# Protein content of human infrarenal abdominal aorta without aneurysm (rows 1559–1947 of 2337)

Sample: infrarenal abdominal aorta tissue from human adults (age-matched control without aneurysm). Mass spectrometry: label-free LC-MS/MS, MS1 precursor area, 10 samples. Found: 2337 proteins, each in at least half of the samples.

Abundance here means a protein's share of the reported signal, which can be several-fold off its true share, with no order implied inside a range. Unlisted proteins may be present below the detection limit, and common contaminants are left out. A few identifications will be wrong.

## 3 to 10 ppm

| Gene | Protein name |
| --- | --- |
| ABCA8 | ABC-type organic anion transporter ABCA8 |
| ABHD10 | Palmitoyl-protein thioesterase ABHD10, mitochondrial |
| ABR | Active breakpoint cluster region-related protein |
| ACADM | Acyl-Coenzyme A dehydrogenase, C-4 to C-12 straight chain, isoform CRA_a |
| ACADSB | Short/branched chain specific acyl-CoA dehydrogenase, mitochondrial |
| ACTR1B | Beta-centractin |
| ACYP1 | Acylphosphatase |
| ACYP2 | Acylphosphatase-2 |
| ADK | Adenosine kinase |
| ADPRH | ADP-ribosylhydrolase ARH1 |
| ADPRS | ADP-ribosylhydrolase ARH3 |
| ADSS2 | Adenylosuccinate synthetase isozyme 2 |
| AGFG1 | Arf-GAP domain and FG repeat-containing protein 1 |
| AIMP1 | Aminoacyl tRNA synthase complex-interacting multifunctional protein 1 |
| AKR1C2 | Aldo-keto reductase family 1 member C2 |
| ALDH16A1 | Aldehyde dehydrogenase family 16 member A1 |
| ALDH4A1 | Delta-1-pyrroline-5-carboxylate dehydrogenase, mitochondrial |
| ANKFY1 | Rabankyrin-5 |
| ANO1 | Anoctamin |
| ANTXR1 | Anthrax toxin receptor 1 |
| AP2M1 | AP-2 complex subunit mu |
| AP2S1 | AP-2 complex subunit sigma |
| AP3D1 | AP-3 complex subunit delta-1 |
| AP3S1 | AP-3 complex subunit sigma-1 |
| APOOL | MICOS complex subunit MIC27 |
| ARG1 | Arginase-1 |
| ARHGAP17 | Rho GTPase-activating protein 17 |
| ARHGEF2 | Rho guanine nucleotide exchange factor 2 |
| ARHGEF7 | Rho guanine nucleotide exchange factor 7 |
| ASL | Argininosuccinate lyase |
| ATG7 | Ubiquitin-like modifier-activating enzyme ATG7 |
| ATP1A2 | Sodium/potassium-transporting ATPase subunit alpha-2 |
| ATP6V0D1 | V-type proton ATPase subunit d 1 |
| ATP6V1F | V-type proton ATPase subunit F |
| ATP6V1H | V-type proton ATPase subunit H |
| ATXN10 | Ataxin-10 |
| BCL2L2 | Bcl-2-like protein 2 |
| BIN1 | Myc box-dependent-interacting protein 1 |
| BPGM | Bisphosphoglycerate mutase |
| BPI | Bactericidal permeability-increasing protein |
| BPNT2 | Golgi-resident adenosine 3',5'-bisphosphate 3'-phosphatase |
| BTD | Biotinidase |
| C11orf96 | Uncharacterized protein C11orf96 |
| C12orf57 | Protein C10 |
| C12orf75 | Overexpressed in colon carcinoma 1 protein |
| CAB39L | Calcium-binding protein 39-like |
| CCAR2 | Cell cycle and apoptosis regulator protein 2 |
| CCDC22 | Coiled-coil domain-containing protein 22 |
| CCS | Copper chaperone for superoxide dismutase |
| CD209 | CD209 antigen |
| CD36 | Platelet glycoprotein 4 |
| CD74 | HLA class II histocompatibility antigen gamma chain |
| CD82 | CD82 antigen |
| CHMP2B | Charged multivesicular body protein 2b |
| CISD2 | CDGSH iron-sulfur domain-containing protein 2 |
| CLEC11A | C-type lectin domain family 11 member A |
| CLIC2 | Chloride intracellular channel protein 2 |
| CLIP1 | CAP-Gly domain-containing linker protein 1 |
| CNP | 2',3'-cyclic-nucleotide 3'-phosphodiesterase |
| COASY | Bifunctional coenzyme A synthase |
| COMMD2 | COMM domain-containing protein 2 |
| COPS8 | COP9 signalosome complex subunit 8 |
| COPZ1 | Coatomer subunit zeta-1 |
| CPN1 | Carboxypeptidase N catalytic chain |
| CPN2 | Carboxypeptidase N subunit 2 |
| CPT1A | Carnitine O-palmitoyltransferase 1, liver isoform |
| CRELD1 | Protein disulfide isomerase CRELD1 |
| CRTAC1 | Cartilage acidic protein 1 |
| CSK | Tyrosine-protein kinase CSK |
| CSNK2B | Casein kinase 2, beta polypeptide, isoform CRA_d |
| CTNND1 | Catenin delta-1 |
| CTPS2 | CTP synthase 2 |
| CTSA | Lysosomal protective protein |
| CTSF | Cathepsin F |
| CTSH | Pro-cathepsin H |
| CUL1 | Cullin-1 |
| CUL2 | Cullin-2 |
| CYBB | NADPH oxidase 2 |
| CYP4X1 | Cytochrome P450 4X1 |
| DAB2 | Disabled homolog 2 |
| DCUN1D1 | DCN1-like protein 1 |
| DDB1 | DNA damage-binding protein 1 |
| DDRGK1 | DDRGK domain-containing protein 1 |
| DDX6 | Probable ATP-dependent RNA helicase DDX6 |
| DEK | Protein DEK |
| DERA | Deoxyribose-phosphate aldolase |
| DFFA | DNA fragmentation factor subunit alpha |
| DHRS1 | Dehydrogenase/reductase SDR family member 1 |
| DIABLO | Diablo IAP-binding mitochondrial protein |
| DLG1 | Disks large homolog 1 |
| DLGAP4 | Disks large-associated protein 4 |
| DNAJA1 | DnaJ homolog subfamily A member 1 |
| DNAJB1 | DnaJ homolog subfamily B member 1 |
| DNAJB11 | DnaJ homolog subfamily B member 11 |
| DNAJC8 | DnaJ homolog subfamily C member 8 |
| ECHDC1 | Ethylmalonyl-CoA decarboxylase |
| ECM1 | Extracellular matrix protein 1 |
| EEF1E1 | Eukaryotic translation elongation factor 1 epsilon-1 |
| EHBP1L1 | EH domain-binding protein 1-like protein 1 |
| EIF1AY | Eukaryotic translation initiation factor 1A, Y-chromosomal |
| EIF2B1 | Translation initiation factor eIF2B subunit alpha |
| EIF2S3 | Eukaryotic translation initiation factor 2 subunit 3 |
| EIF3E | Eukaryotic translation initiation factor 3 subunit E |
| EIF3H | Eukaryotic translation initiation factor 3 subunit H |
| EIF3J | Eukaryotic translation initiation factor 3 subunit J |
| EIF3M | Eukaryotic translation initiation factor 3 subunit M |
| EIF4B | Eukaryotic translation initiation factor 4B |
| EIF4E | Eukaryotic translation initiation factor 4E |
| ELAVL1 | ELAV-like protein 1 |
| ELOC | Elongin-C |
| EML3 | Echinoderm microtubule associated protein like 3, isoform CRA_e |
| ENTPD1 | Ectonucleoside triphosphate diphosphohydrolase 1 |
| EOGT | EGF domain-specific O-linked N-acetylglucosamine transferase |
| EPN2 | Epsin-2 |
| ERAP1 | Endoplasmic reticulum aminopeptidase 1 |
| ERH | Enhancer of rudimentary homolog |
| ETHE1 | Persulfide dioxygenase ETHE1, mitochondrial |
| EXOC4 | Exocyst complex component 4 |
| F11 | Coagulation factor XI |
| FAHD1 | Oxaloacetate tautomerase FAHD1, mitochondrial |
| FAM114A2 | Protein FAM114A2 |
| FAM98B | Protein FAM98B |
| FARSA | Phenylalanine--tRNA ligase alpha subunit |
| FBP1 | Fructose-1,6-bisphosphatase 1 |
| FKBP10 | Peptidyl-prolyl cis-trans isomerase FKBP10 |
| FKBP5 | Peptidyl-prolyl cis-trans isomerase FKBP5 |
| FKBP7 | Peptidyl-prolyl cis-trans isomerase FKBP7 |
| FSCN1 | Fascin |
| G3BP2 | Ras GTPase-activating protein-binding protein 2 |
| GART | Trifunctional purine biosynthetic protein adenosine-3 |
| GAS6 | Growth arrest-specific protein 6 |
| GCLC | Glutamate--cysteine ligase catalytic subunit |
| GCN1 | Stalled ribosome sensor GCN1 |
| GLG1 | Golgi apparatus protein 1 |
| GLRX3 | Glutaredoxin-3 |
| GLRX5 | Glutaredoxin-related protein 5, mitochondrial |
| GLUL | Glutamine synthetase |
| GMPR | GMP reductase 1 |
| GNPDA1 | Glucosamine-6-phosphate deaminase 1 |
| GNS | N-acetylglucosamine-6-sulfatase |
| GORASP2 | Golgi reassembly-stacking protein 2 |
| GP5 | Platelet glycoprotein V |
| GPLD1 | Phosphatidylinositol-glycan-specific phospholipase D |
| GPS1 | COP9 signalosome complex subunit 1 |
| GSTT2 | Glutathione S-transferase theta-2 |
| GYS1 | Glycogen [starch] synthase, muscle |
| H0YHG0 | DnaJ homolog subfamily C member 14 |
| HABP2 | Factor VII-activating protease |
| HCLS1 | Hematopoietic lineage cell-specific protein |
| HDHD2 | Haloacid dehalogenase-like hydrolase domain-containing protein 2 |
| HEPH | Hephaestin |
| HIKESHI | Protein Hikeshi |
| HIP1 | Huntingtin-interacting protein 1 |
| HLA-B | HLA class I histocompatibility antigen, B alpha chain |
| HMGN5 | High mobility group nucleosome-binding domain-containing protein 5 |
| HNRNPF | Heterogeneous nuclear ribonucleoprotein F |
| HNRNPH2 | Heterogeneous nuclear ribonucleoprotein H2 |
| HNRNPUL1 | Heterogeneous nuclear ribonucleoprotein U-like protein 1 |
| HOOK3 | Protein Hook homolog 3 |
| HS1BP3 | HCLS1-binding protein 3 |
| HSPB2 | Heat shock protein beta-2 |
| HSPH1 | Heat shock protein 105 kDa |
| HUWE1 | E3 ubiquitin-protein ligase HUWE1 |
| IARS1 | Isoleucine--tRNA ligase, cytoplasmic |
| IFIT5 | Interferon-induced protein with tetratricopeptide repeats 5 |
| IGHD | Immunoglobulin heavy constant delta |
| IGHV1-2 | Immunoglobulin heavy variable 1-2 |
| IGKV1D-12 | Immunoglobulin kappa variable 1D-12 |
| IGKV1D-33 | Immunoglobulin kappa variable 1D-33 |
| IGLV3-19 | Immunoglobulin lambda variable 3-19 |
| INMT | Indolethylamine N-methyltransferase |
| IQGAP2 | Ras GTPase-activating-like protein IQGAP2 |
| ITGA6 | Integrin alpha-6 |
| ITGAM | Integrin alpha-M |
| ITM2B | Integral membrane protein 2B |
| IVD | Isovaleryl-CoA dehydrogenase, mitochondrial |
| JAM3 | Junctional adhesion molecule C |
| KIF13A | Kinesin-like protein KIF13A |
| KPNA6 | Importin subunit alpha |
| KRT18 | Keratin, type I cytoskeletal 18 |
| LAMA4 | Laminin subunit alpha-4 |
| LBH | Protein LBH |
| LEMD2 | LEM domain-containing protein 2 |
| LHPP | Phospholysine phosphohistidine inorganic pyrophosphate phosphatase |
| LIMA1 | LIM domain and actin-binding protein 1 |
| LONP1 | Lon protease homolog, mitochondrial |
| LRRC40 | Leucine-rich repeat-containing protein 40 |
| LRRC47 | Leucine-rich repeat-containing protein 47 |
| LSM4 | U6 snRNA-associated Sm-like protein LSm4 |
| LSM8 | U6 snRNA-associated Sm-like protein LSm8 |
| LSP1 | Lymphocyte-specific protein 1 |
| LSS | Lanosterol synthase |
| LXN | Latexin |
| LYPLA1 | Acyl-protein thioesterase 1 |
| LYPLA2 | Acyl-protein thioesterase 2 |
| LYVE1 | Lymphatic vessel endothelial hyaluronic acid receptor 1 |
| M6PR | Cation-dependent mannose-6-phosphate receptor |
| MACF1 | Microtubule-actin cross-linking factor 1, isoforms 1/2/3/5 |
| MACROD1 | ADP-ribose glycohydrolase MACROD1 |
| MACROH2A1 | Core histone macro-H2A.1 |
| MAGED2 | Melanoma-associated antigen D2 |
| MAGOHB | Protein mago nashi homolog 2 |
| MAP1S | Microtubule-associated protein 1S |
| MAP2 | Microtubule-associated protein 2 |
| MAPK14 | Mitogen-activated protein kinase 14 |
| MBNL1 | Muscleblind-like protein 1 |
| ME2 | NAD-dependent malic enzyme, mitochondrial |
| METAP1 | Methionine aminopeptidase 1 |
| MICAL2 | [F-actin]-monooxygenase MICAL2 |
| MNDA | Myeloid cell nuclear differentiation antigen |
| MOGS | Mannosyl-oligosaccharide glucosidase |
| MPZ | Myelin protein P0 |
| MRI1 | Methylthioribose-1-phosphate isomerase |
| MST1 | Hepatocyte growth factor-like protein alpha chain |
| MT1G | Metallothionein-1G |
| MYOZ2 | Myozenin-2 |
| NDUFA10 | NADH dehydrogenase [ubiquinone] 1 alpha subcomplex subunit 10, mitochondrial |
| NDUFS2 | NADH dehydrogenase [ubiquinone] iron-sulfur protein 2, mitochondrial |
| NDUFS6 | NADH dehydrogenase [ubiquinone] iron-sulfur protein 6, mitochondrial |
| NDUFS8 | NADH dehydrogenase [ubiquinone] iron-sulfur protein 8, mitochondrial |
| NDUFV1 | NADH dehydrogenase [ubiquinone] flavoprotein 1, mitochondrial |
| NDUFV2 | NADH dehydrogenase [ubiquinone] flavoprotein 2, mitochondrial |
| NEFH | Neurofilament heavy polypeptide |
| NEFL | Neurofilament light polypeptide |
| NEFM | Neurofilament medium polypeptide |
| NES | Nestin |
| NID1 | Nidogen-1 |
| NIF3L1 | NIF3-like protein 1 |
| NIPSNAP3A | Protein NipSnap homolog 3A |
| NIT1 | Deaminated glutathione amidase |
| NMT1 | Glycylpeptide N-tetradecanoyltransferase 1 |
| NOL3 | Nucleolar protein 3 |
| NOMO3 | Nodal modulator 3 |
| NPEPL1 | Probable aminopeptidase NPEPL1 |
| NPLOC4 | Nuclear protein localization protein 4 homolog |
| NQO2 | Ribosyldihydronicotinamide dehydrogenase [quinone] |
| NRBP1 | Nuclear receptor-binding protein |
| NT5C | 5'(3')-deoxyribonucleotidase, cytosolic type |
| NT5C2 | Cytosolic purine 5'-nucleotidase |
| NUDT16 | U8 snoRNA-decapping enzyme |
| NUDT21 | Cleavage and polyadenylation specificity factor subunit 5 |
| NUMA1 | Nuclear mitotic apparatus protein 1 |
| NUP210 | Nuclear pore membrane glycoprotein 210 |
| PACSIN3 | Protein kinase C and casein kinase substrate in neurons protein 3 |
| PAIP1 | Polyadenylate-binding protein-interacting protein 1 |
| PAXX | Protein PAXX |
| PCOLCE2 | Procollagen C-endopeptidase enhancer 2 |
| PCYT2 | Ethanolamine-phosphate cytidylyltransferase |
| PDCD4 | Programmed cell death protein 4 |
| PDE3A | cGMP-inhibited 3',5'-cyclic phosphodiesterase 3A |
| PECAM1 | Platelet endothelial cell adhesion molecule |
| PFAS | Phosphoribosylformylglycinamidine synthase |
| PFDN4 | Prefoldin subunit 4 |
| PGAM2 | Phosphoglycerate mutase 2 |
| PGLYRP2 | N-acetylmuramoyl-L-alanine amidase |
| PHLDB1 | Pleckstrin homology-like domain family B member 1 |
| PHYHD1 | Phytanoyl-CoA dioxygenase domain-containing protein 1 |
| PID1 | PTB-containing, cubilin and LRP1-interacting protein |
| PIP4K2C | Phosphatidylinositol 5-phosphate 4-kinase type-2 gamma |
| PIR | Pirin |
| PITHD1 | PITH domain-containing protein 1 |
| PLEK | Pleckstrin |
| PLEKHO2 | Pleckstrin homology domain-containing family O member 2 |
| PLOD1 | Procollagen-lysine,2-oxoglutarate 5-dioxygenase 1 |
| PLSCR4 | Phospholipid scramblase 4 |
| PMM2 | Phosphomannomutase 2 |
| PNPO | Pyridoxine-5'-phosphate oxidase |
| PODN | Podocan |
| PPBP | Platelet basic protein |
| PPCS | Phosphopantothenate--cysteine ligase |
| PPIL1 | Peptidyl-prolyl cis-trans isomerase-like 1 |
| PPM1A | Protein phosphatase 1A |
| PPME1 | Protein phosphatase methylesterase 1 |
| PPP1R12C | Protein phosphatase 1 regulatory subunit 12C |
| PPP1R9B | Neurabin-2 |
| PPP5C | Serine/threonine-protein phosphatase 5 |
| PROCR | Endothelial protein C receptor |
| PRPH | Peripherin |
| PRPSAP1 | Phosphoribosyl pyrophosphate synthase-associated protein 1 |
| PRRC1 | Protein PRRC1 |
| PRUNE2 | Protein prune homolog 2 |
| PSMB10 | Proteasome subunit beta type-10 |
| PSMB9 | Proteasome subunit beta type-9 |
| PSMD14 | 26S proteasome non-ATPase regulatory subunit 14 |
| PSMD6 | 26S proteasome non-ATPase regulatory subunit 6 |
| PTER | N-acetyltaurine hydrolase |
| PTGES2 | Prostaglandin E synthase 2 |
| PTPN6 | Tyrosine-protein phosphatase non-receptor type 6 |
| PTPRC | Receptor-type tyrosine-protein phosphatase C |
| PURB | Transcriptional regulator protein Pur-beta |
| PXN | Paxillin |
| RAB22A | Ras-related protein Rab-22A |
| RAB31 | Ras-related protein Rab-31 |
| RAB8B | Ras-related protein Rab-8B |
| RALA | Ras-related protein Ral-A |
| RAP2B | Ras-related protein Rap-2b |
| RBM8A | RNA-binding protein 8A |
| RDH11 | Retinol dehydrogenase 11 |
| RELCH | RAB11-binding protein RELCH |
| RIC8A | Chaperone Ric-8A |
| RPA2 | Replication protein A 32 kDa subunit |
| RPE | Ribulose-phosphate 3-epimerase |
| RPL10 | Large ribosomal subunit protein uL16 |
| RPL21 | Large ribosomal subunit protein eL21 |
| RPL36 | Large ribosomal subunit protein eL36 |
| RPL5 | Large ribosomal subunit protein uL18 |
| RTCA | RNA 3'-terminal phosphate cyclase |
| SACM1L | Phosphatidylinositol-3-phosphatase SAC1 |
| SCAMP1 | Secretory carrier-associated membrane protein 1 |
| SDCBP | Syndecan binding protein (Syntenin), isoform CRA_a |
| SELENOF | Selenoprotein F |
| SEPHS1 | Selenide, water dikinase 1 |
| SGCE | Epsilon-sarcoglycan |
| SH3BP1 | SH3 domain-binding protein 1 |
| SHBG | Sex hormone-binding globulin |
| SHMT2 | Serine hydroxymethyltransferase, mitochondrial |
| SLC39A14 | Metal cation symporter ZIP14 |
| SLC44A2 | Choline transporter-like protein 2 |
| SNRPC | U1 small nuclear ribonucleoprotein C |
| SNRPD2 | Small nuclear ribonucleoprotein Sm D2 |
| SNRPF | Small nuclear ribonucleoprotein F |
| SNTA1 | Alpha-1-syntrophin |
| SNTB1 | Beta-1-syntrophin |
| SNX4 | Sorting nexin-4 |
| SORD | Sorbitol dehydrogenase |
| SPCS1 | Signal peptidase complex subunit 1 |
| SPCS2 | Signal peptidase complex subunit 2 |
| SPCS3 | Signal peptidase complex subunit 3 |
| SPP2 | Secreted phosphoprotein 24 |
| SRP68 | Signal recognition particle subunit SRP68 |
| SRP72 | Signal recognition particle subunit SRP72 |
| SRP9 | Signal recognition particle 9 kDa protein |
| SRPRB | Signal recognition particle receptor subunit beta |
| SRPX | Sushi repeat-containing protein SRPX |
| SSPN | Sarcospan |
| STAB1 | Stabilin-1 |
| STBD1 | Starch-binding domain-containing protein 1 |
| STIM1 | Stromal interaction molecule 1 |
| STOML2 | Stomatin-like protein 2, mitochondrial |
| STT3B | Dolichyl-diphosphooligosaccharide--protein glycosyltransferase subunit STT3B |
| SUMF2 | Sulfatase-modifying factor 2 |
| SUOX | Sulfite oxidase, mitochondrial |
| SWAP70 | Switch-associated protein 70 |
| SYNE1 | Nesprin-1 |
| SYNJ2BP | Synaptojanin-2-binding protein |
| TANGO2 | Transport and Golgi organization protein 2 homolog |
| TAX1BP3 | Tax1-binding protein 3 |
| TBXAS1 | Thromboxane-A synthase |
| TFAM | Transcription factor A, mitochondrial |
| TGOLN2 | Trans-Golgi network integral membrane protein 2 |
| THSD4 | Thrombospondin type-1 domain-containing protein 4 |
| THUMPD1 | THUMP domain-containing protein 1 |
| THYN1 | Thymocyte nuclear protein 1 |
| TIMM44 | Mitochondrial import inner membrane translocase subunit TIM44 |
| TIMM50 | Mitochondrial import inner membrane translocase subunit TIM50 |
| TJP1 | Tight junction protein 1 (Zona occludens 1), isoform CRA_a |
| TMOD3 | Tropomodulin-3 |
| TMX3 | Protein disulfide-isomerase TMX3 |
| TOM1 | Target of Myb1 membrane trafficking protein |
| TOR1AIP1 | Torsin-1A-interacting protein 1 |
| TPD52 | Tumor protein D52 |
| TPP2 | Tripeptidyl-peptidase 2 |
| TRA2B | Transformer-2 protein homolog beta |
| TRAPPC3 | Trafficking protein particle complex subunit 3 |
| TRIM25 | E3 ubiquitin/ISG15 ligase TRIM25 |
| TRMT112 | Multifunctional methyltransferase subunit TRM112-like protein |
| TTLL12 | Tubulin--tyrosine ligase-like protein 12 |
| TUBB3 | Tubulin beta-3 chain |
| TWF1 | Twinfilin-1 |
| U2AF2 | Splicing factor U2AF 65 kDa subunit |
| UACA | Uveal autoantigen with coiled-coil domains and ankyrin repeats |
| UBAP2L | Ubiquitin-associated protein 2-like |
| UBE2H | Ubiquitin-conjugating enzyme E2 H |
| UBQLN1 | Ubiquilin-1 |
| UBQLN2 | Ubiquilin-2 |
| UBR4 | E3 ubiquitin-protein ligase UBR4 |
| UBXN1 | UBX domain-containing protein 1 |
| UFC1 | Ubiquitin-fold modifier-conjugating enzyme 1 |
| UFD1 | Ubiquitin recognition factor in ER-associated degradation protein 1 |
| UFL1 | E3 UFM1-protein ligase 1 |
| USP9X | Ubiquitin carboxyl-terminal hydrolase 9X |
| VASN | Vasorin |
| VDAC3 | Voltage-dependent anion-selective channel protein 3 |
| VPS13C | Intermembrane lipid transfer protein VPS13C |
| VPS45 | Vacuolar protein sorting-associated protein 45 |
| VTA1 | Vacuolar protein sorting-associated protein VTA1 homolog |
| WASF2 | Actin-binding protein WASF2 |
| WDR44 | WD repeat-containing protein 44 |
| YBX3 | Y-box-binding protein 3 |